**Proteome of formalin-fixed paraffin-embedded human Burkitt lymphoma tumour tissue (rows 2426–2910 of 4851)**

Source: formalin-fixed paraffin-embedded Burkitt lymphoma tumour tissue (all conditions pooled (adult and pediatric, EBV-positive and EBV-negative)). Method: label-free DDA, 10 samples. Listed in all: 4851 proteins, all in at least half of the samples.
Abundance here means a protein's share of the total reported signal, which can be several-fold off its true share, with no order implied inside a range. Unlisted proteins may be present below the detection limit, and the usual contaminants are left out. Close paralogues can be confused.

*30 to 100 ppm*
* ABR [Q12979]
* ABT1 [Q9ULW3]
* ACBD3 [Q9H3P7]
* ADPRS [Q9NX46]
* AGT [P01019]
* ANP32E [Q9BTT0]
* APOC3 [P02656]
* ARL8B [Q9NVJ2]
* ARMC6 [Q6NXE6]
* AURKB [Q96GD4]
* BOD1L1 [Q8NFC6]
* BRAT1 [Q6PJG6]
* C1QC [P02747]
* CARMIL2 [Q6F5E8]
* CASP3 [P42574]
* CAVIN3 [Q969G5]
* CD72 [P21854]
* CDC23 [Q9UJX2]
* CHMP2A [O43633]
* CNBP [P62633]
* CNN3 [Q15417]
* COCH [O43405]
* COMMD3 [Q9UBI1]
* COPS6 [Q7L5N1]
* CRLF3 [Q8IUI8]
* CRYAB [P02511]
* CZIB [Q9NWV4]
* DDRGK1 [Q96HY6]
* DHRS7 [Q9Y394]
* DYNLRB2 [Q8TF09]
* ECPAS [Q5VYK3]
* EIF2B1 [Q14232]
* EIF2B4 [Q9UI10]
* EPB42 [P16452]
* EPPK1 [P58107]
* ESS2 [Q96DF8]
* FABP3 [P05413]
* FDX1 [P10109]
* GAK [O14976]
* GALNT1 [Q10472]
* GAPDHS [O14556]
* GFUS [Q13630]
* GMDS [O60547]
* GNL3L [Q9NVN8]
* GNS [P15586]
* GOLGA3 [Q08378]
* GOLGB1 [Q14789]
* GTF2F1 [P35269]
* GTPBP1 [O00178]
* GUSB [P08236]
* GZMK [P49863]
* HDGFL2 [Q7Z4V5]
* HK3 [P52790]
* HLA-DPB1 [P04440]
* HMOX1 [P09601]
* HRG [P04196]
* HSPB6 [O14558]
* IFI30 [P13284]
* IGHG2 [P01859]
* IMP3 [Q9NV31]
* INTS7 [Q9NVH2]
* IRF3 [Q14653]
* ISOC1 [Q96CN7]
* KANK2 [Q63ZY3]
* KCNAB2 [Q13303]
* LMCD1 [Q9NZU5]
* LPCAT1 [Q8NF37]
* LPCAT3 [Q6P1A2]
* LYPLAL1 [Q5VWZ2]
* MAD2L1 [Q13257]
* MAN1A1 [P33908]
* MED23 [Q9ULK4]
* MEF2D [Q14814]
* MEMO1 [Q9Y316]
* MEN1 [O00255]
* MGAT1 [P26572]
* MIF4GD [A9UHW6]
* MRC2 [Q9UBG0]
* MRPL13 [Q9BYD1]
* MRPL18 [Q9H0U6]
* MRPL58 [Q14197]
* MRPS10 [P82664]
* MRPS2 [Q9Y399]
* MRPS28 [Q9Y2Q9]
* MTFMT [Q96DP5]
* MVD [P53602]
* MYADM [Q96S97]
* MYG1 [Q9HB07]
* NANS [Q9NR45]
* NCLN [Q969V3]
* NDUFA12 [Q9UI09]
* NDUFA2 [O43678]
* NDUFB1 [O75438]
* NDUFB11 [Q9NX14]
* NDUFB5 [O43674]
* NFATC1 [O95644]
* NOC3L [Q8WTT2]
* NSUN5 [Q96P11]
* ORC2 [Q13416]
* PALS2 [Q9NZW5]
* PBDC1 [Q9BVG4]
* PCYT2 [Q99447]
* PDK3 [Q15120]
* PGGT1B [P53609]
* PGM5 [Q15124]
* PGRMC2 [O15173]
* PIN1 [Q13526]
* PLCB3 [Q01970]
* PLEKHF2 [Q9H8W4]
* PLXNB2 [O15031]
* POLR1A [O95602]
* POR [P16435]
* PPIG [Q13427]
* PPME1 [Q9Y570]
* PPP1R12C [Q9BZL4]
* PUS7 [Q96PZ0]
* QKI [Q96PU8]
* RABL6 [Q3YEC7]
* RANBP10 [Q6VN20]
* RBM12B [Q8IXT5]
* RCN1 [Q15293]
* RDX [P35241]
* RPF2 [Q9H7B2]
* RPRD2 [Q5VT52]
* RPS27L [Q71UM5]
* RPS6KB1 [P23443]
* RRM2B [Q7LG56]
* SAMD1 [Q6SPF0]
* SCLY [Q96I15]
* SCRN2 [Q96FV2]
* SEC23B [Q15437]
* SERPIND1 [P05546]
* SLC29A1 [Q99808]
* SLC7A5 [Q01650]
* SP140L [Q9H930]
* SPEN [Q96T58]
* SRPK1 [Q96SB4]
* SSR1 [P43307]
* STK11IP [Q8N1F8]
* STT3B [Q8TCJ2]
* SYNE3 [Q6ZMZ3]
* THEMIS2 [Q5TEJ8]
* TOMM22 [Q9NS69]
* TRAPPC4 [Q9Y296]
* TRIM27 [P14373]
* UBE2G1 [P62253]
* UCHL3 [P15374]
* UFM1 [P61960]
* UTP11 [Q9Y3A2]
* UTP3 [Q9NQZ2]
* VAMP7 [P51809]
* VPS18 [Q9P253]
* WDR46 [O15213]
* YKT6 [O15498]
* ZC3H15 [Q8WU90]

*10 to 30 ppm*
* AARS2 [Q5JTZ9]
* AASDHPPT [Q9NRN7]
* ABI1 [Q8IZP0]
* ABI3BP [Q7Z7G0]
* ACACA [Q13085]
* ACOT1 [Q86TX2]
* ACOT13 [Q9NPJ3]
* ACOT9 [Q9Y305]
* ACSF2 [Q96CM8]
* ACSL3 [O95573]
* ACTBL2 [Q562R1]
* ACYP1 [P07311]
* ADPGK [Q9BRR6]
* AEBP1 [Q8IUX7]
* AGO2 [Q9UKV8]
* AHSG [P02765]
* ALKBH5 [Q6P6C2]
* AMPD2 [Q01433]
* ANPEP [P15144]
* AP1S2 [P56377]
* AP3S1 [Q92572]
* APOBEC3G [Q9HC16]
* APOD [P05090]
* APOL3 [O95236]
* ARFGEF1 [Q9Y6D6]
* ARMT1 [Q9H993]
* ATP1B3 [P54709]
* ATP6V0A1 [Q93050]
* ATXN3 [P54252]
* AUP1 [Q9Y679]
* BAZ2A [Q9UIF9]
* BICD2 [Q8TD16]
* BOLA2 [Q9H3K6]
* BRD8 [Q9H0E9]
* BTAF1 [O14981]
* BUD31 [P41223]
* C8orf33 [Q9H7E9]
* CAMP [P49913]
* CBS [P35520]
* CCDC22 [O60826]
* CCDC50 [Q8IVM0]
* CCT6B [Q92526]
* CD19 [P15391]
* CD48 [P09326]
* CD9 [P21926]
* CDCA8 [Q53HL2]
* CDK6 [Q00534]
* CFAP20 [Q9Y6A4]
* CHAF1B [Q13112]
* CHMP1A [Q9HD42]
* CHMP7 [Q8WUX9]
* CHTOP [Q9Y3Y2]
* COPS2 [P61201]
* COPS5 [Q92905]
* CPA3 [P15088]
* CPOX [P36551]
* CPPED1 [Q9BRF8]
* CPVL [Q9H3G5]
* CSNK2A2 [P19784]
* CTDP1 [Q9Y5B0]
* CTNND1 [O60716]
* CUTA [O60888]
* CYB5R1 [Q9UHQ9]
* DAB2 [P98082]
* DDX10 [Q13206]
* DDX31 [Q9H8H2]
* DDX49 [Q9Y6V7]
* DDX51 [Q8N8A6]
* DERA [Q9Y315]
* DHFR [P00374]
* DHX38 [Q92620]
* DIAPH2 [O60879]
* DIDO1 [Q9BTC0]
* DNASE2 [O00115]
* DPF2 [Q92785]
* DYSF [O75923]
* EED [O75530]
* EFEMP2 [O95967]
* EFL1 [Q7Z2Z2]
* EIF1AD [Q8N9N8]
* EIF2B2 [P49770]
* EIF2D [P41214]
* EIF4G3 [O43432]
* ELF1 [P32519]
* ELP2 [Q6IA86]
* EMC1 [Q8N766]
* EPB41L3 [Q9Y2J2]
* EPN1 [Q9Y6I3]
* ERLIN2 [O94905]
* ETS1 [P14921]
* EXOSC2 [Q13868]
* EXOSC7 [Q15024]
* FADD [Q13158]
* FAM162A [Q96A26]
* FCER1G [P30273]
* FCHO2 [Q0JRZ9]
* FNBP1 [Q96RU3]
* FNTA [P49354]
* GABARAPL2 [P60520]
* GABPA [Q06546]
* GALM [Q96C23]
* GATAD2B [Q8WXI9]
* GCDH [Q92947]
* GLA [P06280]
* GMFB [P60983]
* GMPPB [Q9Y5P6]
* GNAI3 [P08754]
* GNB2 [P62879]
* GOLGA2 [Q08379]
* GRIPAP1 [Q4V328]
* GSTM3 [P21266]
* GTF2IRD2B [Q6EKJ0]
* GYG1 [P46976]
* GYS1 [P13807]
* H2BC1 [Q96A08]
* HAT1 [O14929]
* HAUS4 [Q9H6D7]
* HECTD1 [Q9ULT8]
* HIP1 [O00291]
* HLA-B [P01889]
* HMGCS1 [Q01581]
* HOOK3 [Q86VS8]
* HSP90AB4P [Q58FF6]
* HTATIP2 [Q9BUP3]
* HTATSF1 [O43719]
* IFT27 [Q9BW83]
* IGHV3-7 [P01780]
* IMP4 [Q96G21]
* IMPA1 [P29218]
* IMPDH1 [P20839]
* INTS10 [Q9NVR2]
* ISY1 [Q9ULR0]
* ITCH [Q96J02]
* ITGAL [P20701]
* ITGAV [P06756]
* ITIH1 [P19827]
* ITIH5 [Q86UX2]
* JUP [P14923]
* KDM1A [O60341]
* KPNA4 [O00629]
* KRI1 [Q8N9T8]
* LAMTOR3 [Q9UHA4]
* LDAH [Q9H6V9]
* LEMD3 [Q9Y2U8]
* LIN7C [Q9NUP9]
* LRSAM1 [Q6UWE0]
* LSM14B [Q9BX40]
* LSM4 [Q9Y4Z0]
* LSS [P48449]
* LY75 [O60449]
* LZIC [Q8WZA0]
* MAGT1 [Q9H0U3]
* MAP1LC3B [Q9GZQ8]
* MAP4K4 [O95819]
* MAP7D1 [Q3KQU3]
* MARK2 [Q7KZI7]
* MAVS [Q7Z434]
* MBD2 [Q9UBB5]
* MEAF6 [Q9HAF1]
* MEF2B [Q02080]
* MEPCE [Q7L2J0]
* MESD [Q14696]
* METTL16 [Q86W50]
* METTL3 [Q86U44]
* MFAP1 [P55081]
* MIA2 [Q96PC5]
* MICAL3 [Q7RTP6]
* MMRN2 [Q9H8L6]
* MMUT [P22033]
* MRPL14 [Q6P1L8]
* MRPL2 [Q5T653]
* MRPL39 [Q9NYK5]
* MRPL41 [Q8IXM3]
* MRPL43 [Q8N983]
* MRPL47 [Q9HD33]
* MRPS15 [P82914]
* MRPS26 [Q9BYN8]
* MRPS31 [Q92665]
* MRPS35 [P82673]
* MTA3 [Q9BTC8]
* NAE1 [Q13564]
* NAXE [Q8NCW5]
* NCBP2 [P52298]
* NCBP3 [Q53F19]
* NCDN [Q9UBB6]
* NCOR1 [O75376]
* NDUFA13 [Q9P0J0]
* NDUFB9 [Q9Y6M9]
* NEIL1 [Q96FI4]
* NFATC2IP [Q8NCF5]
* NIP7 [Q9Y221]
* NIT1 [Q86X76]
* NLRP2 [Q9NX02]
* NOL7 [Q9UMY1]
* NOL9 [Q5SY16]
* NOP53 [Q9NZM5]
* NOSIP [Q9Y314]
* NPLOC4 [Q8TAT6]
* NRDC [O43847]
* NUBP1 [P53384]
* NUSAP1 [Q9BXS6]
* NUTF2 [P61970]
* OGA [O60502]
* OPA3 [Q9H6K4]
* OS9 [Q13438]
* PAAF1 [Q9BRP4]
* PAIP1 [Q9H074]
* PAK1IP1 [Q9NWT1]
* PAPSS2 [O95340]
* PCBP3 [P57721]
* PCCB [P05166]
* PCID2 [Q5JVF3]
* PDCD2L [Q9BRP1]
* PDPR [Q8NCN5]
* PEA15 [Q15121]
* PECAM1 [P16284]
* PEF1 [Q9UBV8]
* PHAX [Q9H814]
* PHF23 [Q9BUL5]
* PI4K2A [Q9BTU6]
* PIP5K1A [Q99755]
* POLA2 [Q14181]
* POLD2 [P49005]
* POU2F2 [P09086]
* PPCS [Q9HAB8]
* PPIL2 [Q13356]
* PPP2R1B [P30154]
* PPP4R3A [Q6IN85]
* PRCP [P42785]
* PREP [P48147]
* PRIM1 [P49642]
* PRIM2 [P49643]
* PRXL2A [Q9BRX8]
* PSME4 [Q14997]
* PSMG1 [O95456]
* PSMG2 [Q969U7]
* PTPN11 [Q06124]
* PTPN2 [P17706]
* PTPN23 [Q9H3S7]
* PYCR1 [P32322]
* QRICH1 [Q2TAL8]
* RAB4B [P61018]
* RAB5A [P20339]
* RAB5C [P51148]
* RAB8B [Q92930]
* RABGAP1 [Q9Y3P9]
* RAD18 [Q9NS91]
* RAP1A [P62834]
* RASAL1 [O95294]
* RBBP5 [Q15291]
* RBM3 [P98179]
* RBM42 [Q9BTD8]
* RECQL5 [O94762]
* RIF1 [Q5UIP0]
* RIOX1 [Q9H6W3]
* RNF40 [O75150]
* RP2 [O75695]
* RRP8 [O43159]
* S100A13 [Q99584]
* SARS2 [Q9NP81]
* SCAMP1 [O15126]
* SCRN1 [Q12765]
* SH3GL1 [Q99961]
* SKIC3 [Q6PGP7]
* SLC25A13 [Q9UJS0]
* SLC44A2 [Q8IWA5]
* SLFN5 [Q08AF3]
* SMAD5 [Q99717]
* SMC5 [Q8IY18]
* SMNDC1 [O75940]
* SMPD4 [Q9NXE4]
* SNAP29 [O95721]
* SNAPIN [O95295]
* SNX12 [Q9UMY4]
* SPC24 [Q8NBT2]
* SPTLC1 [O15269]
* ST14 [Q9Y5Y6]
* STAT3 [P40763]
* STAT5A [P42229]
* STK26 [Q9P289]
* STX12 [Q86Y82]
* STX6 [O43752]
* STXBP3 [O00186]
* SUPV3L1 [Q8IYB8]
* TAF9 [Q16594]
* TARS2 [Q9BW92]
* TBCE [Q15813]
* TBL2 [Q9Y4P3]
* THOC5 [Q13769]
* TIMELESS [Q9UNS1]
* TIMM50 [Q3ZCQ8]
* TIMP1 [P01033]
* TKFC [Q3LXA3]
* TM9SF4 [Q92544]
* TMA16 [Q96EY4]
* TMCO1 [Q9UM00]
* TMED2 [Q15363]
* TMED4 [Q7Z7H5]
* TMX3 [Q96JJ7]
* TNFAIP2 [Q03169]
* TOR3A [Q9H497]
* TP53RK [Q96S44]
* TPD52 [P55327]
* TRA2A [Q13595]
* TREX1 [Q9NSU2]
* TRIM21 [P19474]
* TRIM24 [O15164]
* TRIM26 [Q12899]
* TRRAP [Q9Y4A5]
* TSPO [P30536]
* TTC27 [Q6P3X3]
* TUBB2A [Q13885]
* TUT7 [Q5VYS8]
* UBE2J1 [Q9Y385]
* UBLCP1 [Q8WVY7]
* UGDH [O60701]
* USE1 [Q9NZ43]
* USP15 [Q9Y4E8]
* USP24 [Q9UPU5]
* VAC14 [Q08AM6]
* VAPA [Q9P0L0]
* VCPIP1 [Q96JH7]
* WBP2 [Q969T9]
* WDR70 [Q9NW82]
* WDR74 [Q6RFH5]
* WDR75 [Q8IWA0]
* WDR81 [Q562E7]
* WEE1 [P30291]
* ZC3H14 [Q6PJT7]
* ZW10 [O43264]